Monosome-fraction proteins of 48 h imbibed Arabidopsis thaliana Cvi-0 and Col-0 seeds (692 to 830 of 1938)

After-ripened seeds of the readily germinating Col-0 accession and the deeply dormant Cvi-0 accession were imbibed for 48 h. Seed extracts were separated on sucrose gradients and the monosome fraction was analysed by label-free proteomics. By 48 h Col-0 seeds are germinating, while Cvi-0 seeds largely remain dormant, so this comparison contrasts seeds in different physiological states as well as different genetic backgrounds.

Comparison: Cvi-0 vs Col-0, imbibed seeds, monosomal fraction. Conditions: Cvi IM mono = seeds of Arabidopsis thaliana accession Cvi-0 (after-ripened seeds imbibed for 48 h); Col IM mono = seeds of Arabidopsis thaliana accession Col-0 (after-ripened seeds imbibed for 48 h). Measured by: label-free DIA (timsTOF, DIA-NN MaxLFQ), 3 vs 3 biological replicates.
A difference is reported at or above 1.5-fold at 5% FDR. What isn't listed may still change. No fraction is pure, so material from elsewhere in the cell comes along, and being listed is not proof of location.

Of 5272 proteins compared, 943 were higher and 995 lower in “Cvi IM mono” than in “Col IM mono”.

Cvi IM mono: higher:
{"Symbol": "MOCS2", "Description": "Molybdopterin synthase catalytic subunit", "Fold change": "3.6-fold", "Replicates agreeing": "3/3", "q": 0.004}
{"Symbol": "At4g01897", "Description": "At4g01897", "Fold change": "3.5-fold", "Replicates agreeing": "3/3", "q": 0.002}
{"Symbol": "ALDH5F1", "Description": "Succinate-semialdehyde dehydrogenase, mitochondrial", "Fold change": "3.5-fold", "Replicates agreeing": "3/3", "q": 0.002}
{"Symbol": "LAP3/LAP2", "Description": "Leucine aminopeptidase 3, chloroplastic", "Fold change": "3.5-fold", "Replicates agreeing": "3/3", "q": 0.006}
{"Symbol": "RGLG2", "Description": "E3 ubiquitin-protein ligase RGLG2", "Fold change": "3.5-fold", "Replicates agreeing": "3/3", "q": 0.01}
{"Symbol": "BUP", "Description": "AT5g04480/T32M21_80", "Fold change": "3.5-fold", "Replicates agreeing": "2/2", "q": 0.02}
{"Symbol": "SKS6", "Description": "SKU5-similar 6", "Fold change": "3.5-fold", "Replicates agreeing": "3/3", "q": 0.008}
{"Symbol": "RAD52-1", "Description": "DNA repair RAD52-like protein 1, mitochondrial", "Fold change": "3.5-fold", "Replicates agreeing": "3/3", "q": 0.006}
{"Symbol": "PDIL1-2", "Description": "Protein disulfide isomerase-like 1-2", "Fold change": "3.5-fold", "Replicates agreeing": "3/3", "q": 0.003}
{"Symbol": "At4g12130", "Description": "Putative transferase At4g12130, mitochondrial", "Fold change": "3.5-fold", "Replicates agreeing": "3/3", "q": 0.01}
{"Symbol": "PEPR1", "Description": "Leucine-rich repeat receptor-like protein kinase PEPR1", "Fold change": "3.5-fold", "Replicates agreeing": "3/3", "q": 0.004}
{"Symbol": "NPF2.13", "Description": "Protein NRT1/ PTR FAMILY 2.13", "Fold change": "3.5-fold", "Replicates agreeing": "3/3", "q": 0.003}
{"Symbol": "LAP1", "Description": "Leucine aminopeptidase 1", "Fold change": "3.5-fold", "Replicates agreeing": "3/3", "q": 0.004}
{"Symbol": "At3g05180", "Description": "GDSL esterase/lipase At3g05180", "Fold change": "3.5-fold", "Replicates agreeing": "3/3", "q": 0.01}
{"Symbol": "LEA", "Description": "Probable dehydrin LEA", "Fold change": "3.5-fold", "Replicates agreeing": "3/3", "q": 0.008}
{"Symbol": "At2g28490", "Description": "Vicilin-like seed storage protein At2g28490", "Fold change": "3.5-fold", "Replicates agreeing": "3/3", "q": 0.003}
{"Symbol": "FIM1", "Description": "Fimbrin-1", "Fold change": "3.5-fold", "Replicates agreeing": "3/3", "q": 0.01}
{"Symbol": "ChlADR1", "Description": "NADPH-dependent aldehyde reductase 1, chloroplastic", "Fold change": "3.5-fold", "Replicates agreeing": "3/3", "q": 0.004}
{"Symbol": "MJJ3.7", "Description": "Signal recognition particle receptor subunit beta", "Fold change": "3.5-fold", "Replicates agreeing": "3/3", "q": 0.008}
{"Symbol": "ISPD", "Description": "2-C-methyl-D-erythritol 4-phosphate cytidylyltransferase, chloroplastic", "Fold change": "3.5-fold", "Replicates agreeing": "3/3", "q": 0.004}
{"Symbol": "RGGA", "Description": "RGG repeats nuclear RNA binding protein A", "Fold change": "3.5-fold", "Replicates agreeing": "3/3", "q": 0.02}
{"Symbol": "SBT2.1", "Description": "Subtilisin-like protease SBT2.1", "Fold change": "3.5-fold", "Replicates agreeing": "3/3", "q": 0.005}
{"Symbol": "CRA1", "Description": "12S seed storage protein CRA1", "Fold change": "3.5-fold", "Replicates agreeing": "3/3", "q": 0.006}
{"Symbol": "MTI20.11", "Description": "At5g57860", "Fold change": "3.4-fold", "Replicates agreeing": "3/3", "q": 0.004}
{"Symbol": "CRL1", "Description": "NAD(P)-binding Rossmann-fold superfamily protein", "Fold change": "3.4-fold", "Replicates agreeing": "3/3", "q": 0.006}
{"Symbol": "PMES", "Description": "Protein phosphatase methylesterase 1", "Fold change": "3.4-fold", "Replicates agreeing": "3/3", "q": 0.03}
{"Symbol": "RAD23D", "Description": "Ubiquitin receptor RAD23d", "Fold change": "3.4-fold", "Replicates agreeing": "3/3", "q": 0.003}
{"Symbol": "TOL6", "Description": "TOM1-like protein 6", "Fold change": "3.4-fold", "Replicates agreeing": "3/3", "q": 0.02}
{"Symbol": "ELF5A-2", "Description": "Eukaryotic translation initiation factor 5A-2", "Fold change": "3.4-fold", "Replicates agreeing": "3/3", "q": 0.009}
{"Symbol": "IPK", "Description": "Isopentenyl phosphate kinase", "Fold change": "3.4-fold", "Replicates agreeing": "3/3", "q": 0.03}
{"Symbol": "At1g21440", "Description": "At1g21440", "Fold change": "3.4-fold", "Replicates agreeing": "3/3", "q": 0.004}
{"Symbol": "MSL10", "Description": "Mechanosensitive ion channel protein 10", "Fold change": "3.4-fold", "Replicates agreeing": "3/3", "q": 0.04}
{"Symbol": "DABB1", "Description": "Stress-response A/B barrel domain-containing protein DABB1", "Fold change": "3.4-fold", "Replicates agreeing": "3/3", "q": 0.005}
{"Symbol": "COQ5", "Description": "2-methoxy-6-polyprenyl-1,4-benzoquinol methylase, mitochondrial", "Fold change": "3.4-fold", "Replicates agreeing": "3/3", "q": 0.006}
{"Symbol": "FTIP3", "Description": "FT-interacting protein 3", "Fold change": "3.4-fold", "Replicates agreeing": "3/3", "q": 0.002}
{"Symbol": "At2g40980", "Description": "Protein kinase superfamily protein", "Fold change": "3.4-fold", "Replicates agreeing": "3/3", "q": 0.01}
{"Symbol": "PAP9", "Description": "Probable plastid-lipid-associated protein 9, chloroplastic", "Fold change": "3.4-fold", "Replicates agreeing": "3/3", "q": 0.008}
{"Symbol": "PBF1", "Description": "Proteasome subunit beta type-1", "Fold change": "3.4-fold", "Replicates agreeing": "3/3", "q": 0.003}
{"Symbol": "SEH", "Description": "soluble epoxide hydrolase", "Fold change": "3.4-fold", "Replicates agreeing": "3/3", "q": 0.002}
{"Symbol": "ALDH7B4", "Description": "Aldehyde dehydrogenase family 7 member B4", "Fold change": "3.4-fold", "Replicates agreeing": "3/3", "q": 0.002}
{"Symbol": "RIDA", "Description": "Reactive Intermediate Deaminase A, chloroplastic", "Fold change": "3.4-fold", "Replicates agreeing": "3/3", "q": 0.003}
{"Symbol": "FBA6", "Description": "Fructose-bisphosphate aldolase 6, cytosolic", "Fold change": "3.3-fold", "Replicates agreeing": "3/3", "q": 0.005}
{"Symbol": "FHY", "Description": "Bifunctional riboflavin kinase/FMN phosphatase", "Fold change": "3.3-fold", "Replicates agreeing": "3/3", "q": 0.006}
{"Symbol": "At4g03200", "Description": "Catalytics", "Fold change": "3.3-fold", "Replicates agreeing": "3/3", "q": 0.002}
{"Symbol": "At4g04200", "Description": "Signal peptidase complex subunit 2", "Fold change": "3.3-fold", "Replicates agreeing": "3/3", "q": 0.007}
{"Symbol": "CYP704A1", "Description": "Cytochrome P450, family 704, subfamily A, polypeptide 1", "Fold change": "3.3-fold", "Replicates agreeing": "3/3", "q": 0.02}
{"Symbol": "IPK1", "Description": "Inositol-pentakisphosphate 2-kinase", "Fold change": "3.3-fold", "Replicates agreeing": "3/3", "q": 0.02}
{"Symbol": "FAP1", "Description": "Fatty-acid-binding protein 1", "Fold change": "3.3-fold", "Replicates agreeing": "3/3", "q": 0.003}
{"Symbol": "SCPL5", "Description": "Serine carboxypeptidase-like 5", "Fold change": "3.3-fold", "Replicates agreeing": "3/3", "q": 0.007}
{"Symbol": "BGLU46", "Description": "Beta-glucosidase 46", "Fold change": "3.3-fold", "Replicates agreeing": "3/3", "q": 0.04}
{"Symbol": "BGAL8", "Description": "Beta-galactosidase 8", "Fold change": "3.3-fold", "Replicates agreeing": "3/3", "q": 0.007}
{"Symbol": "At1g45150", "Description": "Alpha-1,6-mannosyl-glycoprotein 2-beta-N-acetylglucosaminyltransferase", "Fold change": "3.3-fold", "Replicates agreeing": "3/3", "q": 0.007}
{"Symbol": "MDA7.16", "Description": "Glycine-rich protein / oleosin", "Fold change": "3.3-fold", "Replicates agreeing": "3/3", "q": 0.01}
{"Symbol": "At5g16450/At3g02770", "Description": "Putative 4-hydroxy-4-methyl-2-oxoglutarate aldolase 2", "Fold change": "3.3-fold", "Replicates agreeing": "3/3", "q": 0.01}
{"Symbol": "MVD2/MVD1", "Description": "Diphosphomevalonate decarboxylase MVD2, peroxisomal", "Fold change": "3.3-fold", "Replicates agreeing": "3/3", "q": 0.05}
{"Symbol": "NIFU5", "Description": "NifU-like protein 5, mitochondrial", "Fold change": "3.3-fold", "Replicates agreeing": "3/3", "q": 0.008}
{"Symbol": "PLDBETA1", "Description": "Phospholipase D beta 1", "Fold change": "3.3-fold", "Replicates agreeing": "2/2", "q": 0.05}
{"Symbol": "TKL-2", "Description": "Transketolase-2, chloroplastic", "Fold change": "3.3-fold", "Replicates agreeing": "3/3", "q": 0.005}
{"Symbol": "EM6", "Description": "Em-like protein GEA6", "Fold change": "3.3-fold", "Replicates agreeing": "3/3", "q": 0.01}
{"Symbol": "GSTU20", "Description": "Glutathione S-transferase U20", "Fold change": "3.3-fold", "Replicates agreeing": "3/3", "q": 0.005}
{"Symbol": "At2g03510", "Description": "Expressed protein", "Fold change": "3.3-fold", "Replicates agreeing": "3/3", "q": 0.003}
{"Symbol": "PGIC", "Description": "Glucose-6-phosphate isomerase, cytosolic", "Fold change": "3.3-fold", "Replicates agreeing": "3/3", "q": 0.009}
{"Symbol": "DEGP1", "Description": "Protease Do-like 1, chloroplastic", "Fold change": "3.2-fold", "Replicates agreeing": "3/3", "q": 0.004}
{"Symbol": "PDL2", "Description": "Pterin-4-alpha-carbinolamine dehydratase 2, mitochondrial", "Fold change": "3.2-fold", "Replicates agreeing": "3/3", "q": 0.02}
{"Symbol": "IAN9", "Description": "Immune-associated nucleotide-binding protein 9", "Fold change": "3.2-fold", "Replicates agreeing": "3/3", "q": 0.02}
{"Symbol": "SFGH", "Description": "S-formylglutathione hydrolase", "Fold change": "3.2-fold", "Replicates agreeing": "3/3", "q": 0.004}
{"Symbol": "AGT2", "Description": "Alanine--glyoxylate aminotransferase 2 homolog 1, mitochondrial", "Fold change": "3.2-fold", "Replicates agreeing": "3/3", "q": 0.002}
{"Symbol": "ABCC5", "Description": "ABC transporter C family member 5", "Fold change": "3.2-fold", "Replicates agreeing": "3/3", "q": 0.007}
{"Symbol": "At5g11680", "Description": "Classical AGP protein", "Fold change": "3.2-fold", "Replicates agreeing": "3/3", "q": 0.005}

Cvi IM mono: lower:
{"Gene": "SEC13A", "Description": "Protein transport protein SEC13 homolog A", "Fold change": "5.1-fold", "Replicates agreeing": "3/3", "q": 0.002}
{"Gene": "RPL10", "Description": "Large ribosomal subunit protein uL10c", "Fold change": "5.1-fold", "Replicates agreeing": "3/3", "q": 0.009}
{"Gene": "RPL5A", "Description": "Large ribosomal subunit protein uL18z", "Fold change": "5.1-fold", "Replicates agreeing": "3/3", "q": 0.04}
{"Gene": "CBSDUF1", "Description": "DUF21 domain-containing protein At4g14240", "Fold change": "5.1-fold", "Replicates agreeing": "2/2", "q": 0.01}
{"Gene": "RPL18AD", "Description": "Large ribosomal subunit protein eL20w", "Fold change": "5.1-fold", "Replicates agreeing": "3/3", "q": 0.02}
{"Gene": "RH57", "Description": "DEAD-box ATP-dependent RNA helicase 57", "Fold change": "5.1-fold", "Replicates agreeing": "2/2", "q": 0.006}
{"Gene": "At1g67360", "Description": "REF/SRPP-like protein At1g67360", "Fold change": "5.1-fold", "Replicates agreeing": "2/2", "q": 0.008}
{"Gene": "DGR2", "Description": "Protein DUF642 L-GALACTONO-1,4-LACTONE-RESPONSIVE GENE 2", "Fold change": "5.1-fold", "Replicates agreeing": "3/3", "q": 0.02}
{"Gene": "TIF3C1", "Description": "Eukaryotic translation initiation factor 3 subunit C", "Fold change": "5.1-fold", "Replicates agreeing": "3/3", "q": 0.001}
{"Gene": "NRPB1", "Description": "DNA-directed RNA polymerase II subunit RPB1", "Fold change": "5-fold", "Replicates agreeing": "3/3", "q": 0.002}
{"Gene": "ANN2", "Description": "Annexin D2", "Fold change": "5-fold", "Replicates agreeing": "3/3", "q": 0.004}
{"Gene": "NRPB11", "Description": "DNA-directed RNA polymerases II, IV and V subunit 11", "Fold change": "5-fold", "Replicates agreeing": "3/3", "q": 0.003}
{"Gene": "RPS23B", "Description": "Small ribosomal subunit protein uS12y", "Fold change": "5-fold", "Replicates agreeing": "3/3", "q": 0.009}
{"Gene": "PFP-ALPHA1", "Description": "Pyrophosphate--fructose 6-phosphate 1-phosphotransferase subunit alpha 1", "Fold change": "5-fold", "Replicates agreeing": "3/3", "q": 0.001}
{"Gene": "AHL17", "Description": "AT-hook motif nuclear-localized protein 17", "Fold change": "5-fold", "Replicates agreeing": "2/2", "q": 0.04}
{"Gene": "MMI9.18", "Description": "Plant invertase/pectin methylesterase inhibitor superfamily protein", "Fold change": "5-fold", "Replicates agreeing": "3/3", "q": 0.002}
{"Gene": "At1g08880/At1g54690", "Description": "Probable histone H2AXa", "Fold change": "5-fold", "Replicates agreeing": "2/2", "q": 0.04}
{"Gene": "UBP2", "Description": "Ubiquitin carboxyl-terminal hydrolase 2", "Fold change": "5-fold", "Replicates agreeing": "2/2", "q": 0.009}
{"Gene": "FYPP1", "Description": "Phytochrome-associated serine/threonine-protein phosphatase 1", "Fold change": "5-fold", "Replicates agreeing": "3/3", "q": 0.007}
{"Gene": "PAT1", "Description": "Anthranilate phosphoribosyltransferase, chloroplastic", "Fold change": "5-fold", "Replicates agreeing": "3/3", "q": 0.002}
{"Gene": "ATJ2/ATJ3", "Description": "Chaperone protein dnaJ 2", "Fold change": "5-fold", "Replicates agreeing": "3/3", "q": 0.002}
{"Gene": "At1g31850", "Description": "Probable methyltransferase PMT20", "Fold change": "5-fold", "Replicates agreeing": "3/3", "q": 0.0008}
{"Gene": "RPS9B", "Description": "Small ribosomal subunit protein uS4z", "Fold change": "4.9-fold", "Replicates agreeing": "3/3", "q": 0.002}
{"Gene": "UGD2", "Description": "UDP-glucose 6-dehydrogenase 2", "Fold change": "4.9-fold", "Replicates agreeing": "3/3", "q": 0.002}
{"Gene": "PAP17", "Description": "Purple acid phosphatase 17", "Fold change": "4.9-fold", "Replicates agreeing": "2/2", "q": 0.02}
{"Gene": "At4g23620", "Description": "Ribosomal protein L25/Gln-tRNA synthetase, anti-codon-binding domain-containing protein", "Fold change": "4.9-fold", "Replicates agreeing": "3/3", "q": 0.007}
{"Gene": "PTAC17", "Description": "At1g80480", "Fold change": "4.9-fold", "Replicates agreeing": "3/3", "q": 0.003}
{"Gene": "NRPA2", "Description": "DNA-directed RNA polymerase I subunit 2", "Fold change": "4.9-fold", "Replicates agreeing": "3/3", "q": 0.001}
{"Gene": "At3g01790", "Description": "At1g01640", "Fold change": "4.9-fold", "Replicates agreeing": "3/3", "q": 0.03}
{"Gene": "UBA2B/UBA2A", "Description": "UBP1-associated protein 2B", "Fold change": "4.9-fold", "Replicates agreeing": "3/3", "q": 0.007}
{"Gene": "SVB", "Description": "At1g56580/F25P12_18", "Fold change": "4.9-fold", "Replicates agreeing": "3/3", "q": 0.003}
{"Gene": "QS", "Description": "Quinolinate synthase, chloroplastic", "Fold change": "4.9-fold", "Replicates agreeing": "2/2", "q": 0.008}
{"Gene": "At5g12320", "Description": "Ankyrin repeat family protein", "Fold change": "4.9-fold", "Replicates agreeing": "2/2", "q": 0.02}
{"Gene": "ATJ15", "Description": "Chaperone protein dnaJ 15", "Fold change": "4.8-fold", "Replicates agreeing": "2/2", "q": 0.01}
{"Gene": "ECI3", "Description": "Enoyl-CoA delta isomerase 3", "Fold change": "4.8-fold", "Replicates agreeing": "2/2", "q": 0.008}
{"Gene": "MMT1", "Description": "Methionine S-methyltransferase", "Fold change": "4.8-fold", "Replicates agreeing": "3/3", "q": 0.002}
{"Gene": "RPS2C/RPS2D", "Description": "Small ribosomal subunit protein uS5x", "Fold change": "4.8-fold", "Replicates agreeing": "3/3", "q": 0.001}
{"Gene": "MYH9.10", "Description": "non-specific serine/threonine protein kinase", "Fold change": "4.8-fold", "Replicates agreeing": "2/2", "q": 0.03}
{"Gene": "RDP1", "Description": "Ribosome assembly factor mrt4", "Fold change": "4.8-fold", "Replicates agreeing": "3/3", "q": 0.005}
{"Gene": "SCPL20", "Description": "Serine carboxypeptidase-like 20", "Fold change": "4.8-fold", "Replicates agreeing": "3/3", "q": 0.002}
{"Gene": "RPL21", "Description": "Large ribosomal subunit protein bL21c", "Fold change": "4.8-fold", "Replicates agreeing": "3/3", "q": 0.02}
{"Gene": "ATRPAC42", "Description": "DNA-directed RNA polymerase family protein", "Fold change": "4.8-fold", "Replicates agreeing": "3/3", "q": 0.004}
{"Gene": "AGD7", "Description": "ADP-ribosylation factor GTPase-activating protein AGD7", "Fold change": "4.8-fold", "Replicates agreeing": "2/2", "q": 0.008}
{"Gene": "SS4", "Description": "Probable starch synthase 4, chloroplastic/amyloplastic", "Fold change": "4.8-fold", "Replicates agreeing": "3/3", "q": 0.009}
{"Gene": "TIM23-2", "Description": "Mitochondrial import inner membrane translocase subunit TIM23-2", "Fold change": "4.8-fold", "Replicates agreeing": "2/2", "q": 0.02}
{"Gene": "At1g33040", "Description": "Nascent polypeptide-associated complex subunit alpha-like protein 5", "Fold change": "4.8-fold", "Replicates agreeing": "3/3", "q": 0.005}
{"Gene": "ABCF3", "Description": "ABC transporter F family member 3", "Fold change": "4.7-fold", "Replicates agreeing": "3/3", "q": 0.001}
{"Gene": "NMD3", "Description": "60S ribosomal export protein NMD3", "Fold change": "4.7-fold", "Replicates agreeing": "3/3", "q": 0.02}
{"Gene": "RH27", "Description": "DEAD-box ATP-dependent RNA helicase 27", "Fold change": "4.7-fold", "Replicates agreeing": "2/2", "q": 0.008}
{"Gene": "At5g12940", "Description": "Leucine-rich repeat (LRR) family protein", "Fold change": "4.7-fold", "Replicates agreeing": "3/3", "q": 0.0008}
{"Gene": "BXL1", "Description": "Beta-D-xylosidase 1", "Fold change": "4.7-fold", "Replicates agreeing": "3/3", "q": 0.006}
{"Gene": "At1g53900", "Description": "Translation initiation factor eIF2B subunit alpha", "Fold change": "4.7-fold", "Replicates agreeing": "2/2", "q": 0.01}
{"Gene": "At1g07830", "Description": "Large ribosomal subunit protein uL29m", "Fold change": "4.7-fold", "Replicates agreeing": "2/2", "q": 0.007}
{"Gene": "NAP1;1", "Description": "Nucleosome assembly protein 1;1", "Fold change": "4.7-fold", "Replicates agreeing": "3/3", "q": 0.001}
{"Gene": "FQR1", "Description": "NAD(P)H dehydrogenase (quinone) FQR1", "Fold change": "4.7-fold", "Replicates agreeing": "3/3", "q": 0.003}
{"Gene": "At4g31810", "Description": "Small ribosomal subunit protein mS47", "Fold change": "4.6-fold", "Replicates agreeing": "3/3", "q": 0.02}
{"Gene": "AGD6", "Description": "Probable ADP-ribosylation factor GTPase-activating protein AGD6", "Fold change": "4.6-fold", "Replicates agreeing": "3/3", "q": 0.01}
{"Gene": "At4g04940", "Description": "Putative WD-repeat membrane protein", "Fold change": "4.6-fold", "Replicates agreeing": "3/3", "q": 0.003}
{"Gene": "RPL5", "Description": "Large ribosomal subunit protein uL5c", "Fold change": "4.6-fold", "Replicates agreeing": "3/3", "q": 0.01}
{"Gene": "RH10", "Description": "DEAD-box ATP-dependent RNA helicase 10", "Fold change": "4.6-fold", "Replicates agreeing": "3/3", "q": 0.006}
{"Gene": "T20N10_10", "Description": "Ribosomal protein L1p/L10e family", "Fold change": "4.6-fold", "Replicates agreeing": "3/3", "q": 0.002}
{"Gene": "PPK3", "Description": "non-specific serine/threonine protein kinase", "Fold change": "4.6-fold", "Replicates agreeing": "2/2", "q": 0.02}
{"Gene": "At5g27410", "Description": "Branched-chain-amino-acid aminotransferase-like protein 2", "Fold change": "4.6-fold", "Replicates agreeing": "3/3", "q": 0.002}
{"Gene": "ELD1", "Description": "Glycosyltransferase-like KOBITO 1", "Fold change": "4.6-fold", "Replicates agreeing": "2/2", "q": 0.008}
{"Gene": "RPL36A/RPL36B", "Description": "Large ribosomal subunit protein eL36z", "Fold change": "4.6-fold", "Replicates agreeing": "3/3", "q": 0.03}
{"Gene": "ACO3", "Description": "Aconitate hydratase 3, mitochondrial", "Fold change": "4.6-fold", "Replicates agreeing": "3/3", "q": 0.007}
{"Gene": "At3g05500", "Description": "REF/SRPP-like protein At3g05500", "Fold change": "4.6-fold", "Replicates agreeing": "3/3", "q": 0.003}
{"Gene": "At1g30240", "Description": "Proline-, glutamic acid/leucine-rich protein", "Fold change": "4.6-fold", "Replicates agreeing": "3/3", "q": 0.002}
{"Gene": "RPL13B", "Description": "Large ribosomal subunit protein eL13z", "Fold change": "4.6-fold", "Replicates agreeing": "3/3", "q": 0.04}
{"Gene": "RD19A", "Description": "Cysteine protease RD19A", "Fold change": "4.6-fold", "Replicates agreeing": "3/3", "q": 0.005}